**WDR76, WD repeat-containing protein 76, Homo sapiens**

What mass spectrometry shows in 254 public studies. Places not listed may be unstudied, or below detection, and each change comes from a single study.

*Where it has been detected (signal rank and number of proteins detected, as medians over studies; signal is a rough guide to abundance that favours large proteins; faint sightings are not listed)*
* vertebra bone marrow | no. 820 of 5400 (1 study)
* Burkitt lymphoma tumor | no. 770 of 4900 (1 study)
* hematopoietic stem cells | no. 760 of 3500 (1 study)
* skull bone marrow | no. 980 of 4300 (1 study)
* pelvis bone marrow | no. 1100 of 5500 (1 study)
* pelvis | no. 1700 of 5400 (1 study)
* SEM cells | no. 2100 of 8100 (1 study)
* D283 Med cells | no. 2300 of 9600 (1 study)
* lymphoma cell lines | no. 2600 of 9100 (1 study)
* NALM-6 cells | no. 2500 of 8100 (1 study)
* vertebra | no. 2100 of 5700 (1 study)
* OCI-Ly1 cells | no. 2600 of 7900 (1 study)
* OV231 cells | no. 2500 of 7200 (1 study)
* LS174T cells | no. 2400 of 6000 (1 study)
* cervical squamous cell carcinoma cells | no. 2500 of 6300 (1 study)
* U937 cells | no. 2400 of 5800 (5 studies, 1900 to 3300)
* CD8+ CAR-T cells | no. 2600 of 6400 (1 study)
* HL-60 cells | no. 2500 of 5700 (3 studies, 1800 to 3800)
* CD4+ T cells | no. 2900 of 7700 (2 studies, 1300 to 4400)
* KM12 cells | no. 2700 of 6700 (1 study)
* RS4;11 cells | no. 2500 of 5800 (1 study)
* THP-1 cells | no. 2600 of 6000 (7 studies, 390 to 4200)
* ML-2 cells | no. 2700 of 5800 (1 study)
* PLB-985 cells | no. 2700 of 5900 (1 study)
* HLE-B3 cells | no. 2400 of 4600 (1 study)
* HPB-ALL cells | no. 2000 of 3200 (1 study)
* NCI-H660 cells | no. 3500 of 9500 (1 study)
* PEO1 cells | no. 2900 of 6300 (1 study)
* LPS141 cells | no. 3300 of 8200 (1 study)
* Ishikawa cells | no. 3100 of 6800 (1 study)
* Flp-In T-REx 293 cells | no. 3400 of 8300 (1 study)
* SaOS-2 cells | no. 3100 of 7000 (1 study)
* SK-N-BE(2) cells | no. 2800 of 5600 (1 study)
* U1 cells (Homo sapiens with Human immunodeficiency virus 1) | no. 3000 of 6400 (1 study)
* Merkel cell carcinoma xenograft tumor (Homo sapiens with Mus musculus) | no. 3900 of 11000 (1 study)
* AC16 cells (Homo sapiens with Severe acute respiratory syndrome coronavirus 2) | no. 2500 of 4400 (1 study)
* MelJuSo cells | no. 3100 of 6700 (1 study)
* RC-K8 cells | no. 3400 of 7800 (1 study)
* KG-1 cells | no. 3000 of 6000 (1 study)
* HaCaT cells | no. 3600 of 8400 (3 studies, 3200 to 5300)
* IMR-90 cells | no. 3400 of 7500 (1 study)
* A375 cells | no. 3700 of 9000 (1 study)
* T-ALL cells | no. 3400 of 7500 (1 study)
* SK-N-BE(2) cells (Homo sapiens with Human alphaherpesvirus 3) | no. 3000 of 5600 (1 study)
* BE(2)-C cells | no. 3400 of 7400 (1 study)
* NB4 cells | no. 3100 of 6000 (1 study)
* MOLT-16 cells | no. 2300 of 3400 (1 study)
* PEER cells | no. 2400 of 3400 (1 study)
* MOLT-4 cells | no. 3200 of 6100 (1 study)
* T-REx-293 cells | no. 3900 of 8900 (1 study)
* activated CD4+ T cells | no. 2400 of 3400 (1 study)
* pancreatic cancer cells | no. 3300 of 6300 (1 study)
* MM.1S cells | no. 3300 of 6400 (4 studies, 3000 to 3600)
* 1321N1 cells | no. 4300 of 11000 (1 study)
* HMC3 cells | no. 3700 of 8100 (2 studies, 3400 to 4100)
* PL-21 cells | no. 3200 of 5700 (1 study)
* K562 cells | no. 3500 of 7000 (14 studies, middle half 3200 to 3900)
* MAST109 cells | no. 3900 of 8700 (1 study)
* CD4+ CAR-T cells | no. 3000 of 5100 (1 study)
* Jurkat cells | no. 3700 of 7500 (9 studies, middle half 2900 to 4000)
* A673 cells | no. 3300 of 5900 (2 studies, 2900 to 3800)
* HEL92.1.7 cells | no. 3300 of 5800 (1 study)
* glioma stem cells | no. 4000 of 8500 (2 studies, 2200 to 5800)
* glioblastoma cells | no. 3700 of 7200 (1 study)
* HaCaT cells (Homo sapiens with Human alphaherpesvirus 1) | no. 3500 of 6600 (1 study)
* HAP1 cells | no. 3700 of 7100 (9 studies, middle half 3000 to 4000)
* OCI-AML2 cells | no. 3400 of 6100 (1 study)
* A431 cells | no. 3900 of 8000 (2 studies, 2900 to 4900)
* SUM159PT cells | no. 3600 of 6800 (2 studies, 3000 to 4300)
* OV81.2 cells | no. 3800 of 7200 (1 study)
* MDA-MB-468 cells | no. 4000 of 8200 (2 studies, 3800 to 4200)
* SKM-1 cells | no. 3400 of 6000 (1 study)
* Ramos cells | no. 3600 of 6700 (2 studies, 2600 to 4700)
* LM2 cells | no. 3800 of 7400 (1 study)
* SW620 cells | no. 3700 of 6700 (2 studies, 3500 to 3900)
* RKO cells | no. 3800 of 7000 (3 studies, 2500 to 4700)
* OVCAR-8 cells | no. 3700 of 6600 (1 study)
* UM-UC-3 cells | no. 3300 of 5200 (1 study)
* TIG-3 cells | no. 3700 of 6700 (1 study)
* JeKo-1 cells | no. 3400 of 5500 (1 study)
* BT-20 cells | no. 4100 of 8100 (1 study)
* HEK293 cells | no. 4000 of 7700 (15 studies, middle half 3700 to 4400)
* 293T cells | no. 4000 of 7600 (1 study)
* 293T cells (Homo sapiens with Severe acute respiratory syndrome coronavirus 2) | no. 4000 of 7600 (1 study)
* A549 cells (Homo sapiens with Influenza A virus) | no. 4300 of 8600 (1 study)
* TEX cells | no. 3800 of 6800 (1 study)
* A2780 cells | no. 4000 of 7600 (2 studies, 3300 to 4800)
* EOL-1 cells | no. 3500 of 5900 (1 study)
* AC16 cells | no. 3700 of 6500 (2 studies, 3200 to 4300)
* SK-BR-3 cells | no. 3500 of 5600 (1 study)
* MDA-MB-231-LM2 cells | no. 3500 of 5600 (1 study)
* LS180 cells | no. 4900 of 11000 (1 study)
* neural progenitor cells | no. 4000 of 7300 (3 studies, 3700 to 4900)
* LM3 cells | no. 3400 of 5300 (1 study)
* LP-1 cells | no. 4300 of 8100 (1 study)
* DU145 cells | no. 3700 of 6000 (1 study)
* SH-SY5Y cells | no. 4400 of 8700 (7 studies, 2200 to 6500)
* HCT-15 cells | no. 3500 of 5400 (1 study)
* Mono-Mac-6 cells | no. 3700 of 6000 (1 study)
* EGI-1 cells | no. 3600 of 5800 (1 study)
* PC-3 cells | no. 4600 of 9000 (1 study)
* KCNR cells | no. 4500 of 8700 (1 study)
* OCI-AML5 cells | no. 3700 of 5900 (1 study)
* JJN-3 cells | no. 4500 of 8400 (1 study)
* MV4-11 cells | no. 3900 of 6300 (4 studies, 1500 to 5000)
* MM6 cells | no. 3800 of 5900 (1 study)
* Huh7 cells (Homo sapiens with Severe acute respiratory syndrome coronavirus 2) | no. 4300 of 7600 (1 study)
* NCI-H2030 cells | no. 4400 of 7900 (1 study)
* EBC-1 cells | no. 4100 of 7100 (1 study)
* SD-1 cells | no. 3700 of 5700 (1 study)
* NCI-H1568 cells | no. 4200 of 7200 (1 study)
* SIG-M5 cells | no. 3800 of 5800 (1 study)
* HEK293T cells | no. 4400 of 7800 (9 studies, middle half 3400 to 4700)
* OVCAR-3 cells | no. 4700 of 8700 (2 studies, 3800 to 5500)
* HCT116 cells | no. 4600 of 8300 (7 studies, 2900 to 5100)
* H460 cells | no. 4100 of 6500 (1 study)
* ME-1 cells | no. 3800 of 5800 (1 study)
* T47D cells | no. 3800 of 5600 (1 study)
* U2OS cells | no. 4500 of 8000 (5 studies, 3800 to 5000)
* cancer cell lines | no. 4300 of 7300 (1 study)
* UT-7 cells | no. 3900 of 5900 (1 study)
* cultured cancer cells | no. 4700 of 8300 (1 study)
* medulloblastoma | no. 4600 of 8200 (1 study)
* osteosarcoma cells | no. 4300 of 7100 (1 study)
* medulloblastoma tumor | no. 4700 of 8300 (1 study)
* OCI-AML3 cells | no. 4000 of 6000 (1 study)
* MDA-MB-231 cells | no. 4400 of 7000 (8 studies, middle half 4200 to 5400)
* induced pluripotent stem cells | no. 4600 of 7900 (6 studies, 4000 to 5900)
* BT-474 cells | no. 4600 of 7700 (2 studies, 3700 to 5500)
* WM239A cells | no. 4400 of 7100 (1 study)
* BLM cells | no. 4600 of 7700 (1 study)
* DLD-1 cells | no. 5100 of 9300 (2 studies, 4800 to 5400)
* KYSE-270 cells | no. 4800 of 8300 (1 study)
* MOLM-13 cells | no. 4600 of 7600 (2 studies, 4000 to 5200)
* iPSC-derived cardiac cells | no. 4400 of 6800 (1 study)
* KG-1a cells | no. 4100 of 6000 (1 study)
* embryonic stem cells | no. 4500 of 7200 (3 studies, 4500 to 5500)
* SET-2 cells | no. 4100 of 5900 (1 study)
* LNCaP cells | no. 5000 of 8800 (1 study)
* OPM-2 cells | no. 4800 of 8100 (1 study)
* BJ-5ta cells | no. 4300 of 6400 (1 study)
* Huh7 cells | no. 5200 of 9200 (2 studies, 4200 to 6200)
* MIA PaCa-2 cells | no. 5000 of 8600 (1 study)
* SK-MEL-2 cells | no. 4400 of 6600 (1 study)
* H441 cells | no. 4800 of 7700 (2 studies, 4600 to 5000)
* NCI-H929 cells | no. 5000 of 8500 (1 study)
* Ewing sarcoma cells | no. 4600 of 7300 (1 study)
* 22Rv1 cells | no. 4600 of 7000 (2 studies, 4500 to 4700)
* embryoid bodies | no. 5300 of 9500 (1 study)
* SU.86.86 cells | no. 4900 of 7900 (1 study)
* HMy2.C1R cells | no. 4800 of 7700 (1 study)
* prostate cancer cells | no. 5400 of 9600 (1 study)
* SK-MEL-147 cells | no. 5000 of 8000 (1 study)
* HT-29 cells | no. 5100 of 8300 (4 studies, 3300 to 6100)
* PANC-1 cells | no. 5100 of 8200 (2 studies, 5000 to 5200)
* giant cell tumor of bone cells | no. 4800 of 7000 (1 study)
* MCF7 cells | no. 5100 of 8000 (2 studies, 4900 to 5300)
* SNU-C5 cells (Homo sapiens with Escherichia coli) | no. 5600 of 9100 (1 study)
* A549 cells | no. 5300 of 8200 (2 studies, 4800 to 5800)
* 1BR3-hTERT cells | no. 5000 of 7400 (1 study)
* SNU-C5 cells | no. 5300 of 8000 (1 study)
* HEK293 Flp-In cells | no. 5500 of 8400 (1 study)
* MD55A3 cells | no. 5200 of 7700 (1 study)
* trophectoderm-like cells | no. 5600 of 8600 (1 study)
* NCI-H1975 cells | no. 5500 of 7900 (1 study)
* TT cells | no. 5600 of 8100 (1 study)
* foreskin fibroblasts | no. 6000 of 9000 (1 study)
* HT-1080 cells | no. 5900 of 8900 (1 study)
* COR-L24 cells | no. 5800 of 8500 (1 study)
* SK-MEL-28 cells | no. 6900 of 11000 (1 study)

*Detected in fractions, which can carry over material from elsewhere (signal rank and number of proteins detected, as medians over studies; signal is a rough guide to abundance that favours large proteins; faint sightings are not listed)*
* HEK293 cells, chromatin | no. 1100 of 4500 (1 study)
* RPE1 cells, chromatin | no. 1100 of 4600 (1 study)

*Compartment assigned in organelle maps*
* nucleus | NCI-H1975 cells, NCI-H2009 cells, Flp-In 293 cells, HEK293 cells
* high-density nucleosol, including ribosome | HCC827 cells, NCI-H322 cells, U251 cells

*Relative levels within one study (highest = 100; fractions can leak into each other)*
* bone cancer cell lines 100, haematopoietic and lymphoid cancer cell lines 77, urinary tract cancer cells 76, upper aerodigestive tract cancer cell lines 60, down to pleura cancer cell lines 19
* HCC1937 cells 100, HCC70 cells 94, HCC1954 cells 88, SK-BR-3 cells 73, down to MCF7 cells 51
* CAL-51 cells 100, SUM149PT cells 97, BT-20 cells 89, HCC1143 cells 83, down to HCC1419 cells 45
* MDA-MB-453 cells 100, BT-549 cells 62, MDA-MB-231 cells 58, HCC1599 cells 58, down to SUM185PE cells 29
* U-937 cells 100, THP-1 cells 95, RS4;11 cells 92, ML-2 cells 87, down to Kasumi-1 cells 23
* LPS141 cells 100, Jurkat cells 67, K562 cells 67, NCI-H2030 cells 51, down to MCF7 cells 17
* fractions of neural stem cells: nucleus 100, whole 40, cytosol 16

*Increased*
* EBV infection (4 days) vs uninfected — primary B cells isolated from human peripheral blood and cultured — 6.7x (n=3)
* EBV infection (7 days) vs uninfected — primary B cells isolated from human peripheral blood and cultured — 5.1x (n=3)
* EBV infection (14 days) vs uninfected — primary B cells isolated from human peripheral blood and cultured — 5x (n=3)
* EBV infection (28 days) vs uninfected — primary B cells isolated from human peripheral blood and cultured — 3.8x (n=3)
* CB039 (24 h) vs DMSO — human HCT-116 colon cancer cells — 1.6x (n=4)
* indisulam (24 h) vs DMSO — human HCT116 cells — 1.7x (n=6)
* heat shock vs control — crude chromatin fraction of human HEK293 cells — 2.1x (n=3)
* heat shock followed by recovery vs control — crude chromatin fraction of human HEK293 cells — 2.3x (n=3)
* MLN4924 vs DMSO in complete medium — human HEK293T cells — 2.2x (n=4)
* NCGC-6782 (1 µM, 24 h) vs DMSO — human HT-1080 cells — 2x (n=4)
* 6 h (S phase) vs 0 h after release from palbociclib arrest — human hTERT-RPE-1 cells synchronised with palbociclib — 2.8x (n=2)
* 10 h (G2) vs 0 h after release from palbociclib arrest — human hTERT-RPE-1 cells synchronised with palbociclib — 2.5x (n=2)
* 15 h (M/early G1) vs 0 h after release from palbociclib arrest — human hTERT-RPE-1 cells synchronised with palbociclib — 2.2x (n=2)
* day 3 of neuronal differentiation vs undifferentiated iPSCs — human KOLF2.1J iPSCs differentiated into neurons in culture — 1.7x (n=5)
* pitavastatin plus GGPP vs pitavastatin alone, in BRAF-inhibitor resistant cells — human K029A melanoma cells — 1.5x (n=3)
* large cell carcinoma vs adenocarcinoma — early-stage non-small cell lung cancer tumours — 1.5x (n=22)
* large cell neuroendocrine carcinoma vs adenocarcinoma — early-stage non-small cell lung cancer tumours — 2.5x (n=10)
* co-culture with neural progenitor cells vs spheroids alone — human MCF-7 breast cancer cells FACS-sorted from 3D spheroids — 1.3x (n=4)
* long-term estrogen-deprived (LTED) vs parental, both serum-starved and unstimulated — human MCF7 breast cancer cells — 2x (n=3)
* retinoic acid in 3% FBS for 6 days vs undifferentiated — human SH-SY5Y neuroblastoma cells — 2.7x (n=3)
* VZV infection (30 h) vs uninfected — human SK-N-BE2 neuroblastoma cells — 1.9x (n=4)
* temozolomide for 3 days vs untreated — human U251 glioblastoma cells under continuous temozolomide treatment — 1.6x (n=5)
* DON vs untreated — human U937 promonocytic cells — 1.4x (n=3)
* DON plus prostratin vs untreated — human U937 promonocytic cells — 1.3x (n=3)

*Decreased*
* 6 Gy irradiation (48 h) vs untreated, in PBRM1 knockout cells — human 1BR3-hTERT immortalized fibroblasts — 2.9x (n=2)
* vemurafenib (24 h) vs untreated — human A375 melanoma cells — quantified only in untreated (n=3)
* BRAF-inhibitor-resistant A375R vs parental A375, both DMSO-treated — BRAF-inhibitor-resistant human A375R melanoma cells selected with PLX4032 vs human A375 melanoma cells — 1.5x (n=4)
* gefitinib (24 h) vs untreated, both with control siRNA — human A431 epidermoid carcinoma cells — 1.4x (n=3)
* gefitinib (48 h) vs untreated, both with control siRNA — human A431 epidermoid carcinoma cells — 2x (n=3)
* gefitinib (48 h) vs untreated, both with BCL6 siRNA — human A431 epidermoid carcinoma cells — 1.5x (n=3)
* dexamethasone (1 µM, 48 h) vs untreated — human A549 lung adenocarcinoma cells — 3.9x (n=4)
* cortical organoids (IDMA medium) vs undifferentiated iPSCs — 10-week cortical organoids differentiated from human induced pluripotent stem cells vs human induced pluripotent stem cells (UCLiOO017-A-1 line) — quantified only in iPSC (n=3)
* p62 knockdown vs control shRNA — cultured human cancer cells carrying mutant p53 R273H — 1.9x (n=2)
* covalent PIN1 inhibitor CL41 vs DMSO — cultured human cells — 1.4x (n=2)
* Torin plus ATR inhibitor vs Torin alone — cultured human cells (FamC set) — 1.4x (n=4)
* GC7 vs untreated — human DU145 prostate cancer cells — 1.6x (n=3)
* embryoid body differentiation vs undifferentiated stem cells — embryoid bodies differentiated from human HS980 embryonic stem cells vs human HS980 embryonic stem cells — 1.7x (n=3)
* doxycycline-induced EWSR1-FLI1 knockdown vs untreated — human EW-1 Ewing sarcoma cells with doxycycline-inducible EWSR1-FLI1 shRNA — 1.8x (n=3)
* 5 µM FRB44 vs untreated — patient-derived GNS166 glioma stem cells cultured as adherent neural stem cell cultures — 1.9x (n=4)
* 5 µM FRB56 vs untreated — patient-derived GNS166 glioma stem cells cultured as adherent neural stem cell cultures — 2.3x (n=4)
* gefitinib-resistant HCC827/GR vs parental HCC827 — human HCC827 lung adenocarcinoma cells — quantified only in HCC827 parental (n=3)
* auxin-induced UPF1 depletion (15 h) vs DMSO — human HCT116 cells with auxin-inducible degron-tagged UPF1 — 1.6x (n=5)
* auxin-induced UPF1 depletion (18 h) vs DMSO — human HCT116 cells with auxin-inducible degron-tagged UPF1 — 1.6x (n=5)
* auxin-induced UPF1 depletion (24 h) vs DMSO — human HCT116 cells with auxin-inducible degron-tagged UPF1 — 2.6x (n=4)
* BI03058451 (1 µM, 24 h) vs DMSO — human HEK293 cells — 1.3x (n=3)
* day 11 vs day 7 of culture — human hematopoietic stem cells cultured ex vivo — 2.1x (n=4)
* PSTK knockout vs wild type, both treated with BSO — human HT-1080 cells — quantified only in wild type + BSO (n=5)
* PHD2 and GSTP1 double knockout vs control — human HT29 colorectal cancer cells — 1.9x (n=3)
* replicative senescent vs proliferative — NP-40-insoluble fraction of human IMR90 lung fibroblasts — 3x (n=4)
* replicative senescent vs proliferative, both ATP-supplemented — NP-40-insoluble fraction of human IMR90 lung fibroblasts — 3x (n=4)
* Inflachromene (5 days) vs untreated — proliferative early-passage human IMR90 lung fibroblasts — quantified only in untreated (n=3)
* DMAG-17 (3 days) vs untreated — proliferative early-passage human IMR90 lung fibroblasts — 4.2x (n=3)
* serum starvation (0.01% FBS, 1 day) vs complete medium — proliferative early-passage human IMR90 lung fibroblasts — 8.7x (n=3)
* hydrogen peroxide (2 h, lysed 24 h later) vs untreated — proliferative early-passage human IMR90 lung fibroblasts — 4.8x (n=3)
* replicative senescence vs proliferative cells — human IMR90 lung fibroblasts — 2.4x (n=4)
* replicative senescence vs proliferative — human IMR90 lung fibroblasts — 1.8x (n=4)
* replicative senescence vs proliferative, both treated with 8 uM Bortezomib for 4 h — human IMR90 lung fibroblasts — 1.8x (n=4)
* Ngn2-induced neurons (18 days) vs hiPSCs — human hiPSC-derived Ngn2-induced neurons vs human hiPSCs — 4.2x (n=2)
* day 4 vs day 0 of neuronal differentiation — H9 human embryonic stem cells differentiating into induced neurons by NGN2 induction — 1.3x (n=2)
* day 6 vs day 0 of neuronal differentiation — H9 human embryonic stem cells differentiating into induced neurons by NGN2 induction — 1.3x (n=2)
* day 7 of neuronal induction vs undifferentiated iPSCs — human iPSC-derived cells carrying doxycycline-inducible NGN2, cultured feeder-free — quantified only in iPSC (n=3)
* day 14 of neuronal induction vs undifferentiated iPSCs — human iPSC-derived cells carrying doxycycline-inducible NGN2, cultured feeder-free — 2.5x (n=3)
* day 60 vs day 5 of maturation, cTnC D65A mutant — human iPSC-derived cardiomyocytes — quantified only in D65A day 5 (n=3)
* iPSC-derived endothelial cells (day 21) vs undifferentiated iPSCs — human iPSC-derived endothelial cells vs human induced pluripotent stem cells — quantified only in iPSC (n=3)
* day 17 of differentiation vs day 0 — human induced pluripotent stem cells differentiated into keratinocytes in culture — 2.5x (n=5)
* day 7 of neuronal differentiation vs undifferentiated iPSCs — human KOLF2.1J iPSCs differentiated into neurons in culture — 72x (n=5)
* day 10 of neuronal differentiation vs undifferentiated iPSCs — human KOLF2.1J iPSCs differentiated into neurons in culture — 4500x (n=5)
* day 14 of neuronal differentiation vs undifferentiated iPSCs — human KOLF2.1J iPSCs differentiated into neurons in culture — 41x (n=5)
* day 21 of neuronal differentiation vs undifferentiated iPSCs — human KOLF2.1J iPSCs differentiated into neurons in culture — 5x (n=5)
* day 28 of neuronal differentiation vs undifferentiated iPSCs — human KOLF2.1J iPSCs differentiated into neurons in culture — 1300x (n=5)
* day 11 of differentiation vs day 0 iPSCs — human Ff-I01 iPSCs differentiated into hepatocyte-like cells in 2D culture — 2.7x (n=3)
* day 13 of differentiation vs day 0 iPSCs — human Ff-I01 iPSCs differentiated into hepatocyte-like cells in 2D culture — 3.7x (n=3)
* day 21 of differentiation vs day 0 iPSCs — human Ff-I01 iPSCs differentiated into hepatocyte-like cells in 2D culture — 4.3x (n=3)
* CTL019 CAR-T cells (3 days) vs no CAR-T cells, non-targeting control — human JeKo-1 mantle cell lymphoma cells with CRISPR activation — 2.2x (n=3)
* pitavastatin (24 h) vs DMSO, in BRAF-inhibitor resistant cells — human K029A melanoma cells — 1.6x (n=3)
* chronic BRAF-inhibitor resistant vs parental, both DMSO-treated — human K029A melanoma cells — 1.3x (n=3)
* imatinib-resistant ImR vs parental K562, both drug-free — human K562 chronic myeloid leukemia cells and their imatinib-resistant derivative ImR — 1.3x (n=4)
* LNCaP prostate cancer cells vs benign RWPE-1 cells, both in MEM — human LNCaP prostate cancer cells vs human RWPE-1 benign prostate epithelial cells — 2.5x (n=3)
* compound T (48 h) vs DMSO — human LNCaP cells — 3.1x (n=3)
* CD44 siRNA knockdown vs control — human MDA-MB-231 breast cancer cells — 1.8x (n=3)
* palbociclib (7 days) vs DMSO, in serum-containing medium — human MDA-MB-231 breast cancer cells — 6.8x (n=2)
* palbociclib (7 days) vs DMSO, serum-free medium for the last 24 h — human MDA-MB-231 breast cancer cells — 5.4x (n=3)
* radioresistant vs parental (radiosensitive) — human MDA-MB-231 triple-negative breast cancer cells — 3x (n=3)
* palbociclib (24 h) vs DMSO — human MM.1S multiple myeloma cells — 2.3x (n=2)
* YKL-06-102 (24 h) vs DMSO — human MM.1S multiple myeloma cells — 2x (n=2)
* E14 (1 µM, 18 h) vs DMSO — human MM.1S multiple myeloma cells — 1.5x (n=4)
* ALKAL2 with lorlatinib vs ALKAL2 alone, 24 h — human NB1 neuroblastoma cells — 2.1x (n=2)
* IFN-γ (48 h) vs no IFN-γ, both with negative control siRNA — human NCI-H1944 lung adenocarcinoma cells — 1.6x (n=3)
* IFN-γ (48 h) vs no IFN-γ, both with PTP4A1 siRNA — human NCI-H1944 lung adenocarcinoma cells — 1.8x (n=3)
* doxycycline-induced CDS2 knockout vs DMSO vehicle — human OMM2.5 uveal melanoma cells expressing Cas9 with a doxycycline-inducible CDS2 sgRNA — 3.2x (n=3)
* RMC-7977 (24 h) vs DMSO — human PANC-1 pancreatic cancer cells — 2.2x (n=3)
* RMC-7977 (168 h) vs DMSO — human PANC-1 pancreatic cancer cells — 3.2x (n=3)
* sotorasib (3 days) vs DMSO — human pancreatic ductal adenocarcinoma cells — 1.7x (n=3)
* compound T (48 h) vs DMSO — human PC3 cells — 4.8x (n=3)
* differentiation for 10 days vs undifferentiated, wild type — human SH-SY5Y neuroblastoma cells — quantified only in WT undifferentiated (n=3)
* hypoxia vs normoxia, both at pH 6.4 — human SW1222 colorectal cancer cells — 4x (n=3)
* acidic pH 6.4 vs pH 7.4, both in hypoxia — human SW1222 colorectal cancer cells — 3.6x (n=3)

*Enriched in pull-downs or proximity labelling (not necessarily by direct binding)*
* RAF1-TurboID vs GFP-TurboID, both in full medium — streptavidin pull-downs of biotinylated proteins from human cells with doxycycline-inducible TurboID fusions — quantified only in RAF1 full medium (n=3)
* nucleosome pull-down vs empty beads — streptavidin-bead pull-downs from human HEK293T cell lysate — quantified only in nucleosome (n=3)
* chromatosome (unmodified H1.2) pull-down vs empty beads — streptavidin-bead pull-downs from human HEK293T cell lysate — quantified only in chromatosome unmodified (n=3)
* VPS72 antibody IP vs GFP antibody IP — native mononucleosome chromatin immunoprecipitates from human HEK293T cells — quantified only in VPS72 IP (n=2)
* Flag-YTHDC1 pull-down vs empty vector pull-down — anti-FLAG pull-downs from human HEK293T cells — 4.2x (n=3)
* MYB ChIP vs IgG ChIP, both DMSO-treated — ChIP pull-downs of crosslinked chromatin from human Jurkat cells — 6.1x (n=4)
* MYB ChIP vs IgG ChIP, both dTAG-treated — ChIP pull-downs of crosslinked chromatin from human Jurkat cells — 5.2x (n=4)
* His6-Max pull-down vs His6-GFP control pull-down — His6-tagged bait pull-downs on m-IMAC columns from human MCF-7 cell lysate — 3.4x (n=3, technical repeats)
* GFP-PRICKLE1 pull-down vs GFP alone — anti-GFP pull-downs from human MDA-MB-231 breast cancer cells stably expressing GFP or GFP-PRICKLE1 — quantified only in GFP-PRICKLE1 (n=2)

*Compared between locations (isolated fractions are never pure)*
* nucleus vs cytosol, resting cells — Homo sapiens CD4+ T cells — 2.2x higher (n=3)
* nucleus vs cytoplasm in mock-infected cells — Homo sapiens cultured cells — quantified only in mock nucleus (n=4)
* immortalized HCMEC/D3 cells vs primary HBMVEC — Homo sapiens — 2.7x higher (n=3)
* nuclear fraction vs cytoplasmic fraction — Homo sapiens HEK293F cells — quantified only in nucleus input (n=4)
* HepG2 cells vs PH5CH hepatocytes — Homo sapiens — 16x lower (n=3)
* HLE cells vs PH5CH hepatocytes — Homo sapiens — 1.7x lower (n=3)
* nucleus vs whole cell input — human neural stem cells — 2.2x higher (n=4)
* nucleus vs cytosol — human neural stem cells — 6.3x higher (n=4)

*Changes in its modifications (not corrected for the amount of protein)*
* K73 acetylation (Q9H967): HDAC3 knockout with catalytically inactive HDAC3 vs wild type — human HAP1 cells — 1.6x higher (n=3)
* K82 acetylation (Q9H967): HDAC3 knockout with catalytically inactive HDAC3 vs wild type — human HAP1 cells — 1.4x higher (n=3)